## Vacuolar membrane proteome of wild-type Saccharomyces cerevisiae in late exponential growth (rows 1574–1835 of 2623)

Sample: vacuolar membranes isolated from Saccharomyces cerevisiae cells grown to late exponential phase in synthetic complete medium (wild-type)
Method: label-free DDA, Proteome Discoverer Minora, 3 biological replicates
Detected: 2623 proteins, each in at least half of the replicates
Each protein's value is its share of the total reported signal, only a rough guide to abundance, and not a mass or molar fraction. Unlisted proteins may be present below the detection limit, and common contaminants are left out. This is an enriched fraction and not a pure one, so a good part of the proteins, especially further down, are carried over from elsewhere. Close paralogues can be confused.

| rank | gene name | description | amount (ppm) | usual location |
| --- | --- | --- | --- | --- |
| 1574 | SEN54 | tRNA-splicing endonuclease subunit SEN54 | 20 | nucleus and endomembrane system |
| 1575 | RIM1 | Single-stranded DNA-binding protein RIM1, mitochondrial | 20 | mitochondrion |
| 1576 | PYC2 | Pyruvate carboxylase 2 | 20 | cytoplasm |
| 1577 | MLP1 | Protein MLP1 | 20 | nucleus and nuclear pore complex |
| 1578 | OMA1 | Mitochondrial metalloendopeptidase OMA1 | 20 | mitochondrion |
| 1579 | SIN3 | Transcriptional regulatory protein SIN3 | 20 | nucleus |
| 1580 | SHE9 | Sensitive to high expression protein 9, mitochondrial | 20 | mitochondrion |
| 1581 | ADK2 | GTP:AMP phosphotransferase, mitochondrial | 20 | mitochondrion |
| 1582 | ASC1 | Small ribosomal subunit protein RACK1 | 20 | cytoplasm |
| 1583 | MCM6 | DNA replication licensing factor MCM6 | 20 | nucleus |
| 1584 | MMP1 | S-methylmethionine permease 1 | 19 | membrane and endoplasmic reticulum |
| 1585 | FPR2 | Peptidyl-prolyl cis-trans isomerase FPR2 | 19 | endoplasmic reticulum |
| 1586 | DBF20 | Serine/threonine-protein kinase DBF20 | 19 |  |
| 1587 | YHL017W | Uncharacterized membrane protein YHL071W | 19 | Golgi |
| 1588 | PBP2 | PAB1-binding protein 2 | 19 | nucleus |
| 1589 | ZRG8 | Zinc-regulated protein 8 | 19 | cytoplasm and bud |
| 1590 | EMP46 | Protein EMP46 | 19 | Golgi and endoplasmic reticulum |
| 1591 | SUR1 | Mannosyl phosphorylinositol ceramide synthase SUR1 | 19 | membrane |
| 1592 | ARF2 | ADP-ribosylation factor 2 | 19 | Golgi |
| 1593 | STE5 | Protein STE5 | 19 | cytoplasm |
| 1594 | COS3 | Protein COS3 | 19 | membrane |
| 1595 | TRE2 | Putative zinc metalloprotease TRE2 | 19 | membrane |
| 1596 | HSP26 | Heat shock protein 26 | 19 |  |
| 1597 | MPC1 | Mitochondrial pyruvate carrier 1 | 19 | mitochondrion |
| 1598 | SPC110 | Spindle pole body component 110 | 19 | nucleus and cytoplasm |
| 1599 | FMP30 | N-acyl-phosphatidylethanolamine-hydrolyzing phospholipase D, mitochondrial | 19 | mitochondrion |
| 1600 | CNM67 | Chaotic nuclear migration protein 67 | 19 | cytoplasm and cytoskeleton |
| 1601 | PRE2 | Proteasome subunit beta type-5 | 19 | cytoplasm and nucleus |
| 1602 | IMD3 | Inosine-5'-monophosphate dehydrogenase 3 | 19 | cytoplasm |
| 1603 | PTC3 | Protein phosphatase 2C homolog 3 | 19 | cytoplasm and nucleus |
| 1604 | SDH4 | Succinate dehydrogenase [ubiquinone] cytochrome b small subunit, mitochondrial | 19 | mitochondrion |
| 1605 | VRG4 | GDP-mannose transporter 1 | 19 | Golgi and cytoplasmic vesicle membrane |
| 1606 | MSD1 | Aspartate--tRNA ligase, mitochondrial | 19 | mitochondrion |
| 1607 | IMP2 | Mitochondrial inner membrane protease subunit 2 | 19 | mitochondrion |
| 1608 | MRP2 | Small ribosomal subunit protein uS14m | 19 | mitochondrion |
| 1609 | YPT35 | Endosomal/vacuolar adapter protein YPT35 | 19 | endosome membrane and vacuole |
| 1610 | ENP1 | Essential nuclear protein 1 | 19 | cytoplasm and nucleus |
| 1611 | BOR1 | Boron transporter 1 | 18 | cell membrane and vacuole |
| 1612 | ALG7 | UDP-N-acetylglucosamine--dolichyl-phosphate N-acetylglucosaminephosphotransferase | 18 | endoplasmic reticulum |
| 1613 | SEC10 | Exocyst complex component SEC10 | 18 |  |
| 1614 | PAN1 | Actin cytoskeleton-regulatory complex protein PAN1 | 18 | cell membrane and endosome membrane |
| 1615 | SEC8 | Exocyst complex component SEC8 | 18 | cytoplasm and cell membrane |
| 1616 | NPC2 | Phosphatidylglycerol/phosphatidylinositol transfer protein | 18 | vacuole |
| 1617 | MOT1 | TATA-binding protein-associated factor MOT1 | 18 | mitochondrion and nucleus |
| 1618 | RPT2 | 26S proteasome regulatory subunit 4 homolog | 18 | cytoplasm and nucleus |
| 1619 | MRX3 | MIOREX complex component 3 | 18 | mitochondrion |
| 1620 | PLC1 | 1-phosphatidylinositol 4,5-bisphosphate phosphodiesterase 1 | 18 |  |
| 1621 | DID4 | DOA4-independent degradation protein 4 | 18 | cytoplasm and endosome membrane |
| 1622 | ZWF1 | Glucose-6-phosphate 1-dehydrogenase | 18 |  |
| 1623 | MRP1 | Small ribosomal subunit protein mS43 | 18 | mitochondrion |
| 1624 | PIR1 | Cell wall mannoprotein PIR1 | 18 | secreted and cell wall |
| 1625 | FAD1 | Flavin adenine dinucleotide synthase | 18 | cytoplasm |
| 1626 | RPS10B | Small ribosomal subunit protein eS10B | 18 | cytoplasm |
| 1627 | ISW2 | ISWI chromatin-remodeling complex ATPase ISW2 | 18 | nucleus |
| 1628 | COX6 | Cytochrome c oxidase subunit 6, mitochondrial | 18 | mitochondrion |
| 1629 | SEC39 | Protein transport protein SEC39 | 18 | endoplasmic reticulum |
| 1630 | POL5 | rDNA transcriptional regulator POL5 | 18 | nucleus and nucleolus |
| 1631 | LSM12 | Protein LSM12 | 18 | cytoplasm and nucleus |
| 1632 | PNC1 | Nicotinamidase | 18 | cytoplasm and nucleus |
| 1633 | SNU13 | 13 kDa ribonucleoprotein-associated protein | 18 | nucleus and nucleolus |
| 1634 | TRS130 | Trafficking protein particle complex II-specific subunit 130 | 18 | Golgi |
| 1635 | DIA4 | Serine--tRNA ligase, mitochondrial | 18 | mitochondrion |
| 1636 | ADA2 | SAGA complex subunit ADA2 | 17 | nucleus |
| 1637 | PRO1 | Glutamate 5-kinase | 17 | cytoplasm |
| 1638 | ORT1 | Mitochondrial ornithine transporter 1 | 17 | mitochondrion |
| 1639 | MAS1 | Mitochondrial-processing peptidase subunit beta | 17 | mitochondrion |
| 1640 | PEX29 | Peroxisomal membrane protein PEX29 | 17 | peroxisome |
| 1641 | NOP14 | Nucleolar complex protein 14 | 17 | nucleus and nucleolus |
| 1642 | RMD9 | RNA-binding protein RMD9, mitochondrial | 17 | mitochondrion |
| 1643 | RXT3 | Transcriptional regulatory protein RXT3 | 17 | nucleus |
| 1644 | PEX32 | Peroxisomal membrane protein PEX32 | 17 | peroxisome |
| 1645 | RPB11 | DNA-directed RNA polymerase II subunit RPB11 | 17 | nucleus |
| 1646 | REP1 | Partitioning protein REP1 | 17 | nucleus |
| 1647 | PET127 | Putative mitochondrial translation system component PET127 | 17 | mitochondrion |
| 1648 | LMO1 | ELMO family protein LMO1 | 17 | cytoplasm and mitochondrion |
| 1649 | SLM1 | Phosphatidylinositol 4,5-bisphosphate-binding protein SLM1 | 17 | cell membrane |
| 1650 | PER1 | Protein PER1 | 17 | endoplasmic reticulum |
| 1651 | SNU114 | Pre-mRNA-splicing factor SNU114 | 17 | nucleus |
| 1652 | MRPL9 | Large ribosomal subunit protein uL3m | 17 | mitochondrion |
| 1653 | ORM1 | Protein ORM1 | 17 | endoplasmic reticulum |
| 1654 | IRC20 | Uncharacterized ATP-dependent helicase IRC20 | 17 | nucleus |
| 1655 | MCM4 | DNA replication licensing factor MCM4 | 17 | nucleus |
| 1656 | ELG1 | Telomere length regulation protein ELG1 | 17 | nucleus and chromosome |
| 1657 | RAD9 | DNA repair protein RAD9 | 17 | nucleus |
| 1658 | ELP3 | Elongator complex protein 3 | 17 | cytoplasm and nucleus |
| 1659 | BOL1 | BolA-like protein 1 | 17 | mitochondrion |
| 1660 | DPS1 | Aspartate--tRNA ligase, cytoplasmic | 17 | cytoplasm |
| 1661 | AUR1 | Inositol phosphorylceramide synthase catalytic subunit AUR1 | 17 | Golgi |
| 1662 | RRP3 | ATP-dependent rRNA helicase RRP3 | 17 | nucleus |
| 1663 | KIN3 | Serine/threonine-protein kinase KIN3 | 17 |  |
| 1664 | SES1 | Serine--tRNA ligase, cytoplasmic | 17 | cytoplasm and cytosol |
| 1665 | UGP1 | UTP--glucose-1-phosphate uridylyltransferase | 17 |  |
| 1666 | AAC3 | ADP,ATP carrier protein 3 | 16 | mitochondrion |
| 1667 | CDC14 | Tyrosine-protein phosphatase CDC14 | 16 | nucleus and nucleolus |
| 1668 | IPT1 | Inositolphosphotransferase 1 | 16 | Golgi |
| 1669 | CUE4 | CUE domain-containing protein CUE4 | 16 | cytoplasm and endoplasmic reticulum |
| 1670 | PDX1 | Pyruvate dehydrogenase complex protein X component, mitochondrial | 16 | mitochondrion |
| 1671 | SNF5 | SWI/SNF chromatin-remodeling complex subunit SNF5 | 16 | nucleus |
| 1672 | NIS1 | Protein NIS1 | 16 | bud neck and cytoplasm |
| 1673 | RPT6 | 26S proteasome regulatory subunit 8 homolog | 16 | cytoplasm and nucleus |
| 1674 | PSR1 | Phosphatase PSR1 | 16 | cell membrane |
| 1675 | COQ9 | Ubiquinone biosynthesis protein COQ9, mitochondrial | 16 | mitochondrion |
| 1676 | YBL086C | Uncharacterized protein YBL086C | 16 |  |
| 1677 | SAS4 | Something about silencing protein 4 | 16 | nucleus |
| 1678 | FUS3 | Mitogen-activated protein kinase FUS3 | 16 | nucleus and cytoplasm |
| 1679 | CYS3 | Cystathionine gamma-lyase | 16 | cytoplasm |
| 1680 | COQ4 | Ubiquinone biosynthesis protein COQ4, mitochondrial | 16 | mitochondrion |
| 1681 | STR3 | Cystathionine beta-lyase | 16 | cytoplasm and nucleus |
| 1682 | MRPL49 | Large ribosomal subunit protein bL21m | 16 | mitochondrion |
| 1683 | VPS29 | Vacuolar protein sorting-associated protein 29 | 16 |  |
| 1684 | NAN1 | NET1-associated nuclear protein 1 | 16 | nucleus and nucleolus |
| 1685 | KRI1 | Protein KRI1 | 16 | nucleus and nucleolus |
| 1686 | MRPL16 | Large ribosomal subunit protein uL16m | 16 | mitochondrion |
| 1687 | SPS4 | Sporulation-specific protein 4 | 16 |  |
| 1688 | SKG1 | Suppressor of lethality of KEX2 GAS1 double null mutant protein 1 | 16 | cell membrane and bud membrane |
| 1689 | MEF1 | Elongation factor G, mitochondrial | 16 | mitochondrion |
| 1690 | CAX4 | Dolichyldiphosphatase | 16 | endoplasmic reticulum |
| 1691 | PEX10 | Peroxisome biogenesis factor 10 | 16 | peroxisome |
| 1692 | RPL33B | Large ribosomal subunit protein eL33B | 16 | cytoplasm |
| 1693 | SMC3 | Structural maintenance of chromosomes protein 3 | 16 | nucleus and chromosome |
| 1694 | YML6 | Large ribosomal subunit protein uL4m | 16 | mitochondrion |
| 1695 | YPC1 | Alkaline ceramidase YPC1 | 16 | endoplasmic reticulum |
| 1696 | GPH1 | Glycogen phosphorylase | 15 | cytoplasm and cytosol |
| 1697 | MRPL31 | Large ribosomal subunit protein mL60 | 15 | mitochondrion |
| 1698 | TRR1 | Thioredoxin reductase 1 | 15 | cytoplasm and mitochondrion |
| 1699 | CRP1 | Cruciform DNA-recognizing protein 1 | 15 |  |
| 1700 | NEM1 | Nuclear envelope morphology protein 1 | 15 | endoplasmic reticulum and nucleus |
| 1701 | RPC34 | DNA-directed RNA polymerase III subunit RPC6 | 15 | nucleus |
| 1702 | MRPL15 | Large ribosomal subunit protein mL57 | 15 | mitochondrion |
| 1703 | MSE1 | Glutamate--tRNA ligase, mitochondrial | 15 | mitochondrion |
| 1704 | GCS1 | ADP-ribosylation factor GTPase-activating protein GCS1 | 15 | cytoplasm and mitochondrion |
| 1705 | NUP133 | Nucleoporin NUP133 | 15 | nucleus and nuclear pore complex |
| 1706 | FEX2 | Fluoride export protein 2 | 15 | cell membrane |
| 1707 | FAR1 | Cyclin-dependent kinase inhibitor FAR1 | 15 |  |
| 1708 | SFH5 | Phosphatidylinositol transfer protein SFH5 | 15 | cytoplasm and endoplasmic reticulum |
| 1709 | RPN1 | 26S proteasome regulatory subunit RPN1 | 15 |  |
| 1710 | ATR1 | Aminotriazole resistance protein | 15 | membrane |
| 1711 | ACL4 | Assembly chaperone of RPL4 | 15 | cytoplasm and nucleus |
| 1712 | SAC6 | Fimbrin | 15 |  |
| 1713 | CTF18 | Chromosome transmission fidelity protein 18 | 15 | nucleus |
| 1714 | TRS120 | Trafficking protein particle complex II-specific subunit 120 | 15 | Golgi |
| 1715 | GPI2 | Phosphatidylinositol N-acetylglucosaminyltransferase GPI2 subunit | 15 | membrane |
| 1716 | MRPL27 | Large ribosomal subunit protein mL41 | 15 | mitochondrion |
| 1717 | QRI7 | tRNA N6-adenosine threonylcarbamoyltransferase, mitochondrial | 15 | mitochondrion |
| 1718 | HSP104 | Heat shock protein 104 | 15 | cytoplasm and nucleus |
| 1719 | PUB1 | Nuclear and cytoplasmic polyadenylated RNA-binding protein PUB1 | 15 | cytoplasm and nucleus |
| 1720 | THR4 | Threonine synthase | 14 |  |
| 1721 | TIF6 | Eukaryotic translation initiation factor 6 | 14 | cytoplasm and nucleus |
| 1722 | MAK3 | N-alpha-acetyltransferase 30 | 14 | cytoplasm and nucleus |
| 1723 | YPR153W | Uncharacterized protein YPR153W | 14 | membrane |
| 1724 | GMH1 | Protein GMH1 | 14 | Golgi and endoplasmic reticulum |
| 1725 | MRPL19 | Large ribosomal subunit protein uL11m | 14 | mitochondrion |
| 1726 | DUR1,2 | Urea amidolyase | 14 |  |
| 1727 | CRH1 | Congo red hypersensitive protein 1 | 14 | secreted and cell wall |
| 1728 | VPS3 | Vacuolar protein sorting-associated protein 3 | 14 | cytoplasm |
| 1729 | MRP20 | Large ribosomal subunit protein uL23m | 14 | mitochondrion |
| 1730 | BBC1 | Myosin tail region-interacting protein MTI1 | 14 | cytoplasm and cytoskeleton |
| 1731 | MRPL51 | Large ribosomal subunit protein mL43 | 14 | mitochondrion |
| 1732 | AI1 | Putative COX1/OXI3 intron 1 protein | 14 | mitochondrion |
| 1733 | ALG14 | UDP-N-acetylglucosamine transferase subunit ALG14 | 14 | endoplasmic reticulum and nucleus |
| 1734 | FUN12 | Eukaryotic translation initiation factor 5B | 14 | cytoplasm |
| 1735 | SLA2 | Protein SLA2 | 14 | cell membrane and cytoplasm |
| 1736 | PRE9 | Proteasome subunit alpha type-3 | 14 | cytoplasm and nucleus |
| 1737 | YLR036C | Uncharacterized protein YLR036C | 14 | membrane |
| 1738 | SPT15 | TATA-box-binding protein | 14 | nucleus |
| 1739 | PEX8 | Peroxisomal biogenesis factor 8 | 14 | peroxisome |
| 1740 | RAM2 | Protein farnesyltransferase/geranylgeranyltransferase type-1 subunit alpha | 14 | cytoplasm |
| 1741 | ATP23 | Mitochondrial inner membrane protease ATP23 | 14 | mitochondrion |
| 1742 | GLK1 | Glucokinase-1 | 14 |  |
| 1743 | MYO4 | Myosin-4 | 14 | bud |
| 1744 | IZH1 | ADIPOR-like receptor IZH1 | 14 | endoplasmic reticulum |
| 1745 | SLX4 | Structure-specific endonuclease subunit SLX4 | 14 | nucleus and cytoplasm |
| 1746 | JEM1 | DnaJ-like chaperone JEM1 | 14 | endoplasmic reticulum and nucleus |
| 1747 | APL3 | AP-2 complex subunit alpha | 13 | cell membrane and membrane |
| 1748 | COQ3 | Ubiquinone biosynthesis O-methyltransferase, mitochondrial | 13 | mitochondrion |
| 1749 | PLB2 | Lysophospholipase 2 | 13 | secreted and cell wall |
| 1750 | YBR138C | Uncharacterized protein YBR138C | 13 | cytoplasm |
| 1751 | PNO1 | Pre-rRNA-processing protein PNO1 | 13 | cytoplasm and nucleus |
| 1752 | PAA1 | Polyamine N-acetyltransferase 1 | 13 | cytoplasm |
| 1753 | QRI1 | UDP-N-acetylglucosamine pyrophosphorylase | 13 | cytoplasm |
| 1754 | HEK2 | Heterogeneous nuclear rnp K-like protein 2 | 13 | cytoplasm and p-body |
| 1755 | SBE22 | Protein SBE22 | 13 | cytoplasm and Golgi |
| 1756 | GCN20 | Protein GCN20 | 13 |  |
| 1757 | STE23 | A-factor-processing enzyme | 13 | membrane |
| 1758 | FOX2 | Peroxisomal hydratase-dehydrogenase-epimerase | 13 | peroxisome |
| 1759 | SEC16 | COPII coat assembly protein SEC16 | 13 | endoplasmic reticulum |
| 1760 | HSP30 | 30 kDa heat shock protein | 13 | membrane |
| 1761 | POS5 | NADH kinase POS5, mitochondrial | 13 | mitochondrion |
| 1762 | RGR1 | Mediator of RNA polymerase II transcription subunit 14 | 13 | nucleus |
| 1763 | NOC2 | Nucleolar complex protein 2 | 13 | nucleus and nucleolus |
| 1764 | KAR3 | Kinesin-like protein KAR3 | 13 | cytoplasm and cytoskeleton |
| 1765 | YKL133C | Protein MRG3-like | 13 | membrane |
| 1766 | MZM1 | Mitochondrial zinc maintenance protein 1, mitochondrial | 13 | mitochondrion |
| 1767 | ERV15 | ER-derived vesicles protein ERV15 | 13 | membrane |
| 1768 | KRR1 | KRR1 small subunit processome component | 13 | nucleus and nucleolus |
| 1769 | DJP1 | DnaJ-like protein 1 | 13 | cytoplasm |
| 1770 | ALK1 | Serine/threonine-protein kinase Haspin homolog ALK1 | 13 |  |
| 1771 | MSH1 | DNA mismatch repair protein MSH1, mitochondrial | 13 | mitochondrion |
| 1772 | GCN2 | eIF-2-alpha kinase GCN2 | 13 | cytoplasm |
| 1773 | UBR2 | E3 ubiquitin-protein ligase UBR2 | 13 | cytoplasm |
| 1774 | PET54 | Protein PET54 | 13 | mitochondrion |
| 1775 | ALD3 | Aldehyde dehydrogenase [NAD(P)+] 2 | 13 | cytoplasm |
| 1776 | FMP40 | Protein adenylyltransferase SelO, mitochondrial | 13 | mitochondrion |
| 1777 | BRR6 | Nucleus export protein BRR6 | 13 | nucleus |
| 1778 | YOS9 | Protein OS-9 homolog | 13 | endoplasmic reticulum |
| 1779 | ERG20 | Farnesyl pyrophosphate synthase | 13 |  |
| 1780 | YPT11 | GTP-binding protein YPT11 | 13 | endoplasmic reticulum and bud tip |
| 1781 | PMA2 | Plasma membrane ATPase 2 | 13 | cell membrane |
| 1782 | RTT10 | tRNA (34-2'-O)-methyltransferase regulator RTT10 | 13 | cytoplasm and endosome |
| 1783 | YKR070W | Mitochondrial hydrolase YKR070W | 13 | mitochondrion |
| 1784 | ASM4 | Nucleoporin ASM4 | 13 | nucleus and nuclear pore complex |
| 1785 | YNL247W | Cysteine--tRNA ligase | 13 |  |
| 1786 | SMY2 | Protein SMY2 | 12 | cytoplasm |
| 1787 | ALT2 | Inactive alanine aminotransferase | 12 | cytoplasm and nucleus |
| 1788 | SLM2 | Phosphatidylinositol 4,5-bisphosphate-binding protein SLM2 | 12 | cell membrane |
| 1789 | HFA1 | Acetyl-CoA carboxylase, mitochondrial | 12 | mitochondrion |
| 1790 | TIF3 | Eukaryotic translation initiation factor 4B | 12 |  |
| 1791 | DPH6 | Diphthine--ammonia ligase | 12 | cytoplasm |
| 1792 | PPH22 | Serine/threonine-protein phosphatase PP2A-2 catalytic subunit | 12 |  |
| 1793 | MRPL25 | Large ribosomal subunit protein mL59 | 12 | mitochondrion |
| 1794 | HUA2 | Protein HUA2 | 12 | cytoplasm |
| 1795 | SMF2 | Manganese transporter SMF2 | 12 | vacuole and vesicle |
| 1796 | RPD3 | Histone deacetylase RPD3 | 12 | cytoplasm and nucleus |
| 1797 | INO80 | Chromatin-remodeling ATPase INO80 | 12 | nucleus |
| 1798 | COX13 | Cytochrome c oxidase subunit 13, mitochondrial | 12 | mitochondrion |
| 1799 | GLO1 | Glyoxalase I | 12 |  |
| 1800 | MEC1 | Serine/threonine-protein kinase MEC1 | 12 | nucleus |
| 1801 | YMD8 | Putative nucleotide-sugar transporter YMD8 | 12 | Golgi and cytoplasmic vesicle |
| 1802 | VMA22 | Vacuolar ATPase assembly protein VMA22 | 12 |  |
| 1803 | TIF5 | Eukaryotic translation initiation factor 5 | 12 |  |
| 1804 | GUK1 | Guanylate kinase | 12 |  |
| 1805 | SCW10 | Probable family 17 glucosidase SCW10 | 12 | secreted and cell wall |
| 1806 | RPL8B | Large ribosomal subunit protein eL8B | 12 | cytoplasm |
| 1807 | UBR1 | E3 ubiquitin-protein ligase UBR1 | 12 |  |
| 1808 | ATP10 | Mitochondrial ATPase complex subunit ATP10 | 12 | mitochondrion |
| 1809 | YKL018C-A | Uncharacterized protein YKL018C-A | 12 | cytoplasm |
| 1810 | WHI2 | Growth regulation protein | 12 |  |
| 1811 | LYS21 | Homocitrate synthase, mitochondrial | 12 | mitochondrion |
| 1812 | PUP1 | Proteasome subunit beta type-2 | 12 | cytoplasm and nucleus |
| 1813 | DBP2 | ATP-dependent RNA helicase DBP2 | 12 | cytoplasm and nucleus |
| 1814 | DNM1 | Dynamin-related protein DNM1 | 12 | mitochondrion |
| 1815 | GLN4 | Glutamine--tRNA ligase | 12 |  |
| 1816 | CBS2 | Cytochrome B translational activator CBS2 | 12 | mitochondrion |
| 1817 | GPR1 | G protein-coupled receptor GPR1 | 12 | cell membrane |
| 1818 | RGD2 | Rho-GTPase-activating protein RGD2 | 12 |  |
| 1819 | WTM1 | Transcriptional modulator WTM1 | 11 | cytoplasm and nucleus |
| 1820 | SPB4 | ATP-dependent rRNA helicase SPB4 | 11 | nucleus and nucleolus |
| 1821 | YDR179W-A | Uncharacterized protein YDR179W-A | 11 |  |
| 1822 | POL2 | DNA polymerase epsilon catalytic subunit A | 11 | nucleus |
| 1823 | FMP41 | Oxaloacetate tautomerase FMP41, mitochondrial | 11 | mitochondrion |
| 1824 | SOV1 | Protein SOV1, mitochondrial | 11 | mitochondrion |
| 1825 | MDM32 | Mitochondrial distribution and morphology protein 32 | 11 | mitochondrion |
| 1826 | RNR4 | Ribonucleoside-diphosphate reductase small chain 2 | 11 | nucleus |
| 1827 | TRK1 | High-affinity potassium transport protein | 11 | membrane |
| 1828 | EMI1 | Early meiotic induction protein 1 | 11 |  |
| 1829 | CYC2 | Cytochrome c mitochondrial import factor CYC2 | 11 | mitochondrion |
| 1830 | SRO9 | RNA-binding protein SRO9 | 11 | cytoplasm |
| 1831 | AIM41 | Altered inheritance of mitochondria protein 41, mitochondrial | 11 | mitochondrion |
| 1832 | ULP1 | Ubiquitin-like-specific protease 1 | 11 |  |
| 1833 | TDA7 | Topoisomerase I damage affected protein 7 | 11 | vacuole |
| 1834 | GCG1 | Glutathione-specific gamma-glutamylcyclotransferase | 11 | cytoplasm and nucleus |
| 1835 | ADO1 | Adenosine kinase | 11 |  |